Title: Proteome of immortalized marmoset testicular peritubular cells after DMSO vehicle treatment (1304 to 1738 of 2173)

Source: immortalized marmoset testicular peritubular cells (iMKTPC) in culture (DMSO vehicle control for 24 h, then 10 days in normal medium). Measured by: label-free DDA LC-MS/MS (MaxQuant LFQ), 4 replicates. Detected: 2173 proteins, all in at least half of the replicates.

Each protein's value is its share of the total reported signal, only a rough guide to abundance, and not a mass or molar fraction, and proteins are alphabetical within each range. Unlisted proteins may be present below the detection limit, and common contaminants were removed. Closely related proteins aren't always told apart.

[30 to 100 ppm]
Cytochrome c oxidase polypeptide VIc (A0A2R8M544); Uncharacterized protein (A0A2R8M559); Glutathione peroxidase 1 (A0A2R8P5E7); 5-AMP-activated protein kinase subunit gamma-1 (A0A2R8PEQ7); Uncharacterized protein (A0A5F4WCD6); Glutathione transferase (A0A5F4WFT2); Uncharacterized protein (ABCE1); ATP-binding cassette sub-family F member 2 (ABCF2); Uncharacterized protein (ABI1); Acyl-CoA dehydrogenase family member 11 (ACAD11); Medium-chain specific acyl-CoA dehydrogenase, mitochondrial (ACADM); Acyl-CoA synthetase long chain family member 4 (ACSL4); Propionate--CoA ligase (ACSS2).
ADP-ribosylserine hydrolase (ADPRS); 4-alpha-glucanotransferase (AGL); Aminoacyl tRNA synthase complex-interacting multifunctional protein 2 (AIMP2); Aldo-keto reductase family 1 member B10 (AKR1B10); Aflatoxin B1 aldehyde reductase member 2 (AKR7A2); Delta-aminolevulinic acid dehydratase (ALAD); Aldehyde dehydrogenase 1 family member B1 (ALDH1B1); Aldedh domain-containing protein (ALDH6A1); Alpha-methylacyl-CoA racemase (AMACR); Ankyrin repeat and FYVE domain containing 1 (ANKFY1); Anoctamin (ANO6); Anthrax toxin receptor (ANTXR2); AP-3 complex subunit mu-1 (AP3M1).
MICOS complex subunit (APOO); DCC-interacting protein 13-alpha (APPL1); ArfGAP with RhoGAP domain, ankyrin repeat and PH domain 1 (ARAP1); ADP-ribosylation factor 6 (ARF6); ADP ribosylation factor GTPase activating protein 1 (ARFGAP1); Arf-GAP domain-containing protein (ARFGAP3); AH domain-containing protein (ARFIP1); ADP-ribosylation factor-like protein 1 (ARL1); Armadillo repeat containing X-linked 1 (ARMCX1); Armadillo repeat containing X-linked 3 (ARMCX3); Activating signal cointegrator 1 complex subunit 3 (ASCC3); Ubiquitin-like-conjugating enzyme ATG3 (ATG3); V-type proton ATPase subunit H (ATP6V1H).
Ataxin 2 like (ATXN2L); BAG family molecular chaperone regulator 2 (BAG2); Branched-chain-amino-acid aminotransferase (BCAT1); Uncharacterized protein (BCLAF1); Biglycan (BGN); Bleomycin hydrolase (BLMH); Complement component 1 Q subcomponent-binding protein, mitochondrial (C1QBP); Adenylyl cyclase-associated protein (CAP2); Coactivator-associated arginine methyltransferase 1 (CARM1); Coiled-coil domain containing 124 (CCDC124); Coiled-coil domain-containing protein 47 (CCDC47); CYCLIN domain-containing protein (CCNYL1); Uncharacterized protein (CDH11).
Glycosyltransferase 25 family member 3 (CERCAM); Uncharacterized protein (CHMP2B); Calcineurin B homologous protein 1 (CHP1); Anamorsin (CIAPIN1); ZnF_CDGSH domain-containing protein (CISD1); Cytoskeleton associated protein 5 (CKAP5); Creatine kinase (CKB); Chloride intracellular channel protein (CLIC6); Carboxymethylenebutenolidase homolog (CMBL); Protein canopy homolog 3 (CNPY3); Cytochrome c oxidase assembly factor 3 (COA3); LAM_G_DOMAIN domain-containing protein (COL16A1); Collectin-12 (COLEC12).
Coatomer subunit zeta (COPZ2); Coproporphyrinogen oxidase (CPOX); Quinone oxidoreductase isoform a (CRYZ); Casein kinase II subunit beta (CSNK2B); Cathepsin X (CTSZ); Cullin 5 (CUL5); Cytochrome P450 family 1 subfamily B member 1 (CYP1B1); Alpha-dystroglycan (DAG1); Uncharacterized protein (DECR1); DNAation factor subunit alpha isoform 1 (DFFA); Delta(24)-sterol reductase (DHCR24); Dihydrofolate reductase (DHFR); RNA helicase (DHX15).
DnaJ heat shock protein family (Hsp40) member B1 (DNAJB1); Dynamin GTPase (DNM1); Dipeptidyl peptidase 7 (DPP7); Dual specificity protein phosphatase (DUSP3); Dynein light chain roadblock (DYNLRB1); Dynein light chain Tctex-type 1 (DYNLT1); Enoyl-CoA hydratase 1 (ECH1); Enoyl-CoA hydratase, short chain 1 (ECHS1); Enoyl-CoA delta isomerase 2 (ECI2); Endothelin receptor non-selective type (EDNRB); Eukaryotic translation elongation factor 1 epsilon-1 isoform 1 (EEF1E1); Eukaryotic translation initiation factor 2 alpha kinase 2 (EIF2AK2); ER membrane protein complex subunit 1 (EMC1).
Emerin (Predicted) (EMD); Endonuclease domain containing 1 (ENDOD1); Endoglin (ENG); Alpha-endosulfine isoform 3 (ENSA); Receptor protein-tyrosine kinase (EPHA2); Epoxide hydrolase (EPHX1); EPM2A-interacting protein 1 (EPM2AIP1); Uncharacterized protein (EPS15L1); Epidermal growth factor receptor pathway substrate 8 (EPS8); FIP-RBD domain-containing protein (ERC1); Electron transfer flavoprotein-ubiquinone oxidoreductase (ETFDH); Exocyst complex component 7 (EXOC7); Proteinase-activated receptor 1 (F2R).
Lactamase_B domain-containing protein (F6ZJQ8); Arf-GAP domain-containing protein (F7A1C9); GDP-4-keto-6-deoxy-D-mannose-3,5-epimerase-4-reductase (F7D7Q1); DNA helicase (F7G835); Tr-type G domain-containing protein (F7GVT0); SpaA domain-containing protein (F7I0L9); FLYWCH family member 2 (FLYWCH2); Alpha-ketoglutarate-dependent dioxygenase FTO (FTO); FYVE and coiled-coil domain autophagy adaptor 1 (FYCO1); GABA type A receptor-associated protein (GABARAP); GABA type A receptor associated protein like 2 (GABARAPL2); Galactokinase (GALK1); Aldose 1-epimerase (GALM).
Golgi brefeldin A resistant guanine nucleotide exchange factor 1 (GBF1); Guanylate binding protein 3 (GBP3); Glutamate--cysteine ligase (GCLC); Uncharacterized protein (GIGYF2); Beta-galactosidase (GLB1); GMP reductase (GMPR); Uncharacterized protein (GNAO1); Glucosamine-6-phosphate isomerase (GNPDA2); Golgin subfamily A member 5 (GOLGA5); Golgin B1 (GOLGB1); PCI domain-containing protein (GPS1); Phospholipid hydroperoxide glutathione peroxidase (GPX4); Growth factor receptor-bound protein 2 isoform 1 (GRB2).
Glycogen [starch] synthase (GYS1); Hydroxyacylglutathione hydrolase, mitochondrial (HAGH); Histone deacetylase 1 (HDAC1); 5-deoxynucleotidase HDDC2 (HDDC2); Beta-hexosaminidase (HEXB); 3-hydroxyisobutyrate dehydrogenase (HIBADH); Hypoxanthine phosphoribosyltransferase (HPRT1); 3-hydroxyacyl-CoA dehydrogenase type-2 isoform 1 (HSD17B10); 3-keto-steroid reductase (HSD17B7); SCP2 domain-containing protein (HSDL2); Heat shock protein family A (Hsp70) member 12A (HSPA12A); Heparan sulfate proteoglycan 2 (HSPG2); HtrA serine peptidase 1 (HTRA1).
Isoleucyl-tRNA synthetase (IARS2); Interferon-induced 35 kDa protein (IFI35); Insulin-like growth factor-binding protein 4 (IGFBP4); Importin-9 (IPO9); Immunity related GTPase Q (IRGQ); NifU_N domain-containing protein (ISCU); Importin subunit alpha (KPNA3); Ragulator complex protein LAMTOR2 isoform 1 (LAMTOR2); LanC like 1 (LANCL1); Prolyl 3-hydroxylase family member 4 (non-enzymatic) (LEPREL4); Protein lin-7 homolog (LIN7C); CAP-ZIP_m domain-containing protein (LOC100412999); Complex I-B15 (LOC108588099).
Acyl-protein thioesterase 2 (LYPLA2); Dolichyl-diphosphooligosaccharide--protein glycosyltransferase subunit MAGT1 (MAGT1); Microtubule associated protein 1S (MAP1S); Dual specificity mitogen-activated protein kinase kinase 1 (MAP2K1); Dual specificity mitogen-activated protein kinase kinase 3 isoform B (MAP2K3); Uncharacterized protein (MAP7D1); MARCKS-related protein (MARCKSL1); Lysophospholipid acyltransferase 7 isoform 2 (MBOAT7); Methylcrotonoyl-CoA carboxylase 2 (MCCC2); Migration and invasion enhancer 1 (MIEN1); Uncharacterized protein (MPP6); Sulfurtransferase (MPST); Methylthioribose-1-phosphate isomerase (MRI1).
Uncharacterized protein (MRLN); Metastasis associated 1 family member 2 (MTA2); UPF0160 protein MYG1, mitochondrial (MYG1); Myosin heavy chain 14 (MYH14); Myosin IE (MYO1E); Myosin VA (MYO5A); Unconventional myosin-6 (MYO6); NEDD8-activating enzyme E1 regulatory subunit (NAE1); Nicotinamide phosphoribosyltransferase (NAMPT); N-acetylneuraminate synthase (NANS); Uncharacterized protein (NAP1L1); Neutral cholesterol ester hydrolase 1 (NCEH1); NCK associated protein 1 (NCKAP1).
Nicastrin (NCSTN); N-myc downstream-regulated gene 3 protein (NDRG3); Complex I-42kD (NDUFA10); Complex I-B16.6 (NDUFA13); NADH dehydrogenase [ubiquinone] 1 alpha subcomplex subunit 4 (NDUFA4); Complex I subunit B13 (NDUFA5); Complex I-B14 (NDUFA6); Complex I-PDSW (NDUFB10); Complex I-49kD (NDUFS2); NADH dehydrogenase [ubiquinone] flavoprotein 2, mitochondrial (NDUFV2); Serine/threonine-protein kinase Nek9 (NEK9); Neudesin (NENF); Nidogen 1 (NID1).
Protein NipSnap homolog 1 isoform 1 (NIPSNAP1); Uncharacterized protein (NMI); Glycylpeptide N-tetradecanoyltransferase (NMT1); Nucleolar and coiled-body phosphoprotein 1 (NOLC1); Nop domain-containing protein (NOP56); Nucleolar protein 58 (NOP58); Uncharacterized protein (NOTCH2); NPC intracellular cholesterol transporter 1 (NPC1); Flavodoxin_2 domain-containing protein (NQO1); Cleavage and polyadenylation specificity factor subunit 5 (NUDT21); Dynamin-like 120 kDa protein, form S1 (OPA1); Oxysterol-binding protein (OSBP); Osteoclast-stimulating factor 1 (OSTF1).
Procollagen-proline 3-dioxygenase (P3H3); Platelet activating factor acetylhydrolase 1b catalytic subunit 2 (PAFAH1B2); Polyadenylate-binding protein-interacting protein 1 isoform 1 (PAIP1); 3-phosphoadenosine-5-phosphosulfate synthase (PAPSS1); Phenazine biosynthesis like protein domain containing (PBLD); Phosphate cytidylyltransferase 2, ethanolamine (PCYT2); Programmed cell death protein 10 (PDCD10); Platelet-derived growth factor receptor beta (PDGFRB); CCHC-type domain-containing protein (PEG10); Progesterone receptor membrane component 2 (PGRMC2); Phosphatidylinositol 4-kinase type 2 (PI4K2A); Phosphatidylinositol transfer protein alpha (PITPNA); Plasminogen receptor (KT) (PLGRKT).
Pyridoxal phosphate homeostasis protein (PLPBP); Lipid phosphate phosphohydrolase 3 (PLPP3); Phospholipid scramblase (PLSCR3); Phosphomannomutase (PMM2); Alpha-MPP (PMPCA); Mitochondrial-processing peptidase subunit beta (PMPCB); Uncharacterized protein (PON2); NADPH--cytochrome P450 reductase (POR); Inorganic diphosphatase (PPA2); Liprin-beta-1 isoform 1 (PPFIBP1); Protein phosphatase 1 regulatory subunit (PPP1R12C); Protein phosphatase 1 regulatory inhibitor subunit 14B (PPP1R14B); Serine/threonine-protein phosphatase 2A 56 kDa regulatory subunit (PPP2R5D).
Serine/threonine-protein phosphatase (PPP5C); Acetyl-CoA carboxylase kinase (PRKAA1); Ribose-phosphate diphosphokinase (PRPS1); BAT2_N domain-containing protein (PRRC2C); Proteasome subunit alpha type (PSMA2); Protein tyrosine phosphatase 4A2 (PTP4A2); Tyrosine-protein phosphatase non-receptor type (PTPN1); Tyrosine-protein phosphatase non-receptor type (PTPN11); 60 kDa poly(U)-binding-splicing factor (PUF60); Pyrroline-5-carboxylate reductase (PYCR2); RAB31, member RAS oncogene family (RAB31); Ras-related protein Rab (RAB32); Ras-related protein Rab-3 (RAB3D).
Rab GTPase-binding effector protein 2 (RABEP2); UV excision repair protein RAD23 (RAD23A); RAN binding protein 2 (RANBP2); Rap1 GTPase-GDP dissociation stimulator 1 (RAP1GDS1); Ras-related protein Rap-2 (RAP2B); RNA-binding protein 8A (RBM8A); Uncharacterized protein (RBPJ); Reticulocalbin-2 isoform a (RCN2); Raftlin, lipid raft linker 1 (RFTN1); Leuk-A4-hydro_C domain-containing protein (RNPEP); Ribosomal protein S6 kinase (RPS6KA3); Ribosomal protein S6 kinase (RPS6KB2); SUMO-activating enzyme subunit 1 isoform c (SAE1).
Sorting and assembly machinery component 50 homolog (SAMM50); GTP-binding protein SAR1b (SAR1B); N-acetyltransferase domain-containing protein (SAT2); Sec1 family domain containing 1 (SCFD1); Syntenin-1 isoform 1 (SDCBP); 45 kDa calcium-binding protein (SDF4); Succinate dehydrogenase [ubiquinone] iron-sulfur subunit, mitochondrial (SDHB); Septin (SEPT6); Uncharacterized protein (SERINC1); Serine proteinase inhibitor, clade B, member 8 isoform a (Predicted) (SERPINB8); Sidoreflexin (SFXN1); Delta-sarcoglycan isoform 1 (SGCD); Sphingosine-1-phosphate lyase 1 (SGPL1).
SH3 domain-binding protein 4 (SH3BP4); Endophilin-B2 (SH3GLB2); NAD-dependent protein deacetylase (SIRT2); Solute carrier family 35 member B2 (SLC35B2); Solute carrier family 7 member 5 (SLC7A5); Uncharacterized protein (SLC7A8); Chondroitin sulfate proteoglycan 6 (SMC3); U2 small nuclear ribonucleoprotein A (SNRPA1); Small nuclear ribonucleoprotein Sm D1 (SNRPD1); Sorting nexin 12 (SNX12); Sorting nexin (SNX18); Microsomal signal peptidase 12 kDa subunit (SPCS1); Microsomal signal peptidase 25 kDa subunit (SPCS2).
Sepiapterin reductase (SPR); Uncharacterized protein (SQSTM1); Serine/arginine-rich splicing factor 6 (SRSF6); FACT complex subunit SSRP1 (SSRP1); Signal transducer and activator of transcription (STAT1); Double-stranded RNA-binding protein Staufen homolog 1 isoform b (STAU1); Stromal interaction molecule 1 (STIM1); Non-specific serine/threonine protein kinase (STK10); Serine/threonine kinase 24 (STK24); PHB domain-containing protein (STOML2); Syntaxin-binding protein 3 (STXBP3); FACT complex subunit (SUPT16H); Synaptophysin like 1 (SYPL1).
Uncharacterized protein (TAF15); Tax1-binding protein 3 (TAX1BP3); TBC1 domain family member 15 (TBC1D15); Tubulin-specific chaperone D (TBCD); Nucleolysin TIAR isoform 2 (TIAL1); Mitochondrial import inner membrane translocase subunit Tim9 (TIMM9); Metalloproteinase inhibitor 3 (TIMP3); Transmembrane 9 superfamily member (TM9SF1); Transmembrane emp24 domain-containing protein 1 (TMED1); Transmembrane emp24 domain-containing protein 2 (TMED2); Uncharacterized protein (TMEM106B); Transmembrane protein 263 (TMEM263); Uncharacterized protein (TMEM33).
Thioredoxin domain-containing protein (TMX3); Tumor necrosis factor ligand superfamily member (TNFSF10); Target of myb1 like 2 membrane trafficking protein (TOM1L2); Mitochondrial import receptor subunit TOM22 homolog (TOMM22); Torsin 1A interacting protein 2 (TOR1AIP2); Quinone oxidoreductase PIG3 isoform 1 (TP53I3); Tripeptidyl aminopeptidase (TPP1); Nucleoprotein TPR (TPR); Trafficking protein particle complex subunit (TRAPPC3); Uncharacterized protein (TRIP10); Elongation factor Ts, mitochondrial (TSFM); Tubulin alpha chain (TUBA1C); Alpha-taxilin (TXLNA).
Uncharacterized protein (U2AF1); U2 snRNP auxiliary factor large subunit (U2AF2); SUMO-activating enzyme subunit 2 (UBA2); E2 ubiquitin-conjugating enzyme (UBE2K); NEDD8-conjugating enzyme Ubc12 (UBE2M); Ubiquitin domain-containing protein UBFD1 (UBFD1); Ubiquitin fusion degradation protein 1 homolog isoform A (UFD1); E3 UFM1-protein ligase 1 (UFL1); Up-regulated during skeletal muscle growth protein 5 (USMG5); Ubiquitin carboxyl-terminal hydrolase (USP15); Uncharacterized protein (VAMP7); Versican (VCAN); Vacuolar protein sorting 13 homolog C (VPS13C).
Vesicle-fusing ATPase (VPS4A); WASH complex subunit 4 (WASHC4); GRAM domain-containing protein (WBP2); WD repeat and FYVE domain-containing protein 1 (WDFY1); Importin N-terminal domain-containing protein (XPO7); WW domain-containing protein (YAP1); Y-box binding protein 3 (YBX3); YTH domain family protein 2 isoform 1 (YTHDF2); YTH domain-containing protein (YTHDF3); CAAX prenyl protease (ZMPSTE24); Zinc finger protein 185 with LIM domain (ZNF185); Zinc finger protein 207 isoform b (ZNF207).

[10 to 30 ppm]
Transcription factor BTF3 (A0A2R8MTJ7); Importin subunit alpha (A0A2R8MUG3); NADH dehydrogenase [ubiquinone] iron-sulfur protein 6, mitochondrial (A0A5F4VSZ1); Uncharacterized protein (AAMP); 2-arachidonoylglycerol hydrolase ABHD12 (ABHD12); Apoptotic chromatin condensation inducer 1 (ACIN1); DAGKc domain-containing protein (AGK); Aryl hydrocarbon receptor (AHR); AP-1 complex subunit mu-1 (AP1M1); AP-3 complex subunit sigma-1 (AP3S1); Rho guanine nucleotide exchange factor 1 (ARHGEF1); ADP ribosylation factor like GTPase 3 (ARL3); Sulfatase domain-containing protein (ARSB); Receptor protein-tyrosine kinase (AXL); BAG domain-containing protein (BAG3); Biliverdin reductase A (BLVRA); Phosphoglycerate mutase (BPGM); Calcium-regulated heat stable protein 1 (CARHSP1); Coiled-coil domain-containing protein 58 (CCDC58); Non-specific serine/threonine protein kinase (CDC42BPB); CMP-N-acetylneuraminic acid synthase (CMAS); CCR4-NOT transcription complex subunit 1 (CNOT1); Canopy FGF signaling regulator 4 (CNPY4); Collagen alpha-1(V) chain preproprotein (COL5A1); Protein kinase domain-containing protein (CSNK2A1); CULLIN_2 domain-containing protein (CUL4B); DCN1-like protein (DCUN1D1).
Peroxisomal 2,4-dienoyl-CoA reductase (DECR2); Density-regulated protein (DENR); J domain-containing protein (DNAJC8); Dipeptidyl peptidase 9 (DPP9); Uncharacterized protein (ECPAS); Uncharacterized protein (EPS15); Aminopeptidase (ERAP1); Exocyst complex component 2 (EXOC2); Seprase (FAP); FERM, ARH/RhoGEF and pleckstrin domain protein 1 (FARP1); Fibronectin type III domain-containing protein 3B (FNDC3B); Uncharacterized protein (FSIP2); Galactocerebrosidase (GALC); GDP-mannose pyrophosphorylase B (GMPPB); Golgin A3 (GOLGA3); Glutathione synthetase (GSS); PID domain-containing protein (GULP1); Uncharacterized protein (GYG1); Heme-binding protein 2 (HEBP2); Hydroxysteroid 17-beta dehydrogenase 14 (HSD17B14); HECT-type E3 ubiquitin transferase (HUWE1); Uncharacterized protein (INF2); U6 snRNA-associated Sm-like protein LSm3 (LSM3); Non-specific serine/threonine protein kinase (MAPKAPK2); 28S ribosomal protein S36, mitochondrial (MRPS36); Metaxin 1 (MTX1); Uncharacterized protein (MTX2).
N-alpha-acetyltransferase 10 isoform 2 (NAA10); Nucleoredoxin (NXN); Uncharacterized protein (OSBPL11); Protocadherin gamma subfamily A, 4 (PCDHGC3); Uncharacterized protein (PCOLCE); Pyridoxal dependent decarboxylase domain containing 1 (PDXDC1); Phosphatidylinositol 5-phosphate 4-kinase type-2 gamma isoform a (PIP4K2C); 1-phosphatidylinositol 4,5-bisphosphate phosphodiesterase (PLCB3); Uncharacterized protein (PTPN23); All-trans-retinol 13,14-reductase (RETSAT); Uncharacterized protein (RPE); Scaffold attachment factor B (SAFB); Spliceosome associated factor 3, U4/U6 recycling protein (SART3); Secretory carrier-associated membrane protein (SCAMP3); Epsilon-sarcoglycan (SGCE); Sodium-coupled neutral amino acid transporter 2 (SLC38A2); E3 ubiquitin-protein ligase (SMURF2); U5 small nuclear ribonucleoprotein 40 kDa protein (SNRNP40); Sorting nexin-17 (SNX17); Maspardin (SPG21); Sjoegren syndrome/scleroderma autoantigen 1 (SSSCA1); Uncharacterized protein (STAM); Serine/threonine-protein kinase 38 (STK38); WD_REPEATS_REGION domain-containing protein (STRN); Transducin beta like 2 (TBL2); Protein TFG isoform 1 (TFG); Calcium load-activated calcium channel (TMCO1).
DNA topoisomerase I (TOP1); Ubiquitin carboxyl-terminal hydrolase 7 (USP7); Vesicle-associated membrane protein 3 (VAMP3); Neural Wiskott-Aldrich syndrome protein (WASL).